## AGO4 (Protein argonaute 4), Arabidopsis thaliana [Q9ZVD5]

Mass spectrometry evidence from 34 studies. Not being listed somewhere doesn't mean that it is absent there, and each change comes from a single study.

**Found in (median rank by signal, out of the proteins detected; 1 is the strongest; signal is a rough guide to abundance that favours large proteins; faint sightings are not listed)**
embryo	#390 of 1900 (1 study)
seed	#700 of 4600 (2 studies, 660 to 740)
mature pollen	#660 of 3700 (1 study)
dry seed	#810 of 2800 (1 study)
cell suspension culture	#1200 of 4800 (1 study)
root	#1500 of 6600 (5 studies, 1300 to 3000)
leaf	#1300 of 3800 (2 studies, 1000 to 1600)
cultured cells	#1600 of 4700 (2 studies, 1400 to 1900)
shoot	#1900 of 5200 (4 studies, 1200 to 3000)
leaf epidermis	#1600 of 3700 (1 study)
seedling	#2200 of 5400 (9 studies, middle half 2000 to 2400)
whole plant	#2500 of 4900 (3 studies, 1900 to 3100)

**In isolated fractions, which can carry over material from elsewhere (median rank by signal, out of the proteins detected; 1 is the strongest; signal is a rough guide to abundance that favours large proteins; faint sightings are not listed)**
seed, monosomes	#600 of 6300 (1 study)
seed, polysomes	#870 of 5300 (1 study)
inflorescence, nuclei-enriched extract	#770 of 3200 (1 study)
cell suspension culture, soluble fraction	#1400 of 6000 (1 study)

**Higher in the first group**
phosphate vs phosphate-starved, in Arabidopsis thaliana suspension cell cultures: 1.6x (n=4)

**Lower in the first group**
48 h vs 26 h after imbibition, in seeds of Arabidopsis thaliana Col-0: 2.4x (n=3)
72 h vs 48 h after imbibition, in seeds of Arabidopsis thaliana Col-0: 3.1x (n=3)
imbibed (48 h) vs after-ripened seeds, monosomal fraction, in seeds of Arabidopsis thaliana accession Cvi-0: 2.3x (n=3)
var1-1 mutant vs wild type, under cold stress at 12 °C, in whole Arabidopsis thaliana plants: quantified only in WT cold (n=3)
light-grown vs dark-grown, in Arabidopsis thaliana cell suspension cultures: 1.7x (n=4)
carbon starvation vs control with carbon, in atg5 knockout, in Arabidopsis thaliana plants: 5.7x (n=4)
carbon starvation vs control with carbon, in atg8 nine-gene mutant, in Arabidopsis thaliana plants: 2x (n=4)

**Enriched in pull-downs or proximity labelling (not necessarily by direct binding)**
AtGRP7 RNA-bait pull-down vs empty beads, in pull-downs with beads from nucleoplasmic protein extract of Arabidopsis thaliana: 2.4x (n=4)
U1 snRNA pull-down vs lacZ control oligonucleotide, in formaldehyde-crosslinked seedlings of Arabidopsis thaliana, snRNA pull-downs with biotinylated antisense oligonucleotides: quantified only in U1 snRNA (n=3)
CHR4 pull-down vs YFP alone, in GFP-trap pull-downs from nuclei of Arabidopsis thaliana shoot tissue: 6.4x (n=3)

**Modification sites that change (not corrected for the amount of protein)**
S890 phosphorylation (Q9ZVD5): phosphate vs phosphate-starved, in Arabidopsis thaliana suspension cell cultures: 4.6x higher (n=4)
S895 phosphorylation (Q9ZVD5): phosphate vs phosphate-starved, in Arabidopsis thaliana suspension cell cultures: 4.1x higher (n=4)
T892 and/or S893 and/or S894 phosphorylation (Q9ZVD5): phosphate vs phosphate-starved, in Arabidopsis thaliana suspension cell cultures: 4.6x higher (n=4)